**Procollagen-lysine,2-oxoglutarate 5-dioxygenase 1 (PLOD1), Bos taurus [O77588]**

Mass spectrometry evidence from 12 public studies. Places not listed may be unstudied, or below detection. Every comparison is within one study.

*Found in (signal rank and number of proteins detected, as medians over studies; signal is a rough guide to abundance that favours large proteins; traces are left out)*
• cumulus cells: #140 of 2100 (1 study)
• corpus luteum: #250 of 1700 (1 study)
• testis: #590 of 4400 (1 study)
• granulosa cells: #620 of 4100 (1 study)
• myoblasts: #1100 of 4800 (1 study)
• arcuate nucleus: #1500 of 4300 (1 study)
• endometrial epithelial cells: #980 of 1700 (1 study)
• anterior pituitary: #1600 of 3800 (1 study)
• rumen epithelium: #1900 of 3000 (1 study)
• kidney: #3600 of 5200 (1 study)

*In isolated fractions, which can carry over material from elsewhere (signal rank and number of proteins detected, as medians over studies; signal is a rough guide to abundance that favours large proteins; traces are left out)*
• articular cartilage, culture medium: #54 of 470 (1 study)
• seminal plasma, extracellular vesicles: #410 of 1800 (1 study)

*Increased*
• dexamethasone vs untreated [culture medium of knee articular cartilage explants from 1-2-week-old calves]: 2.2× (n=3)
• dexamethasone vs none, both with cytokines [culture medium of knee articular cartilage explants from 1-2-week-old calves]: 2.5× (n=3)
• dexamethasone vs none, both after mechanical injury [culture medium of knee articular cartilage explants from 1-2-week-old calves]: 2.3× (n=3)
• dexamethasone vs none, both with injury plus cytokines [culture medium of knee articular cartilage explants from 1-2-week-old calves]: 2.1× (n=3)
• conventional differentiation medium vs undifferentiated myoblasts in myoblast medium [primary bovine myoblast lines derived from skeletal muscle and expanded in culture]: 1.5× (n=2)

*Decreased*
• TNFα/IL-6/sIL-6R cytokines vs untreated [culture medium of knee articular cartilage explants from 1-2-week-old calves]: 3.2× (n=3)
• injury plus cytokines vs untreated [culture medium of knee articular cartilage explants from 1-2-week-old calves]: 2.3× (n=3)
• estrous cycle day 8-12 vs day 5-7 [corpus luteum of German Fleckvieh dairy cows]: 2.8× (n=8)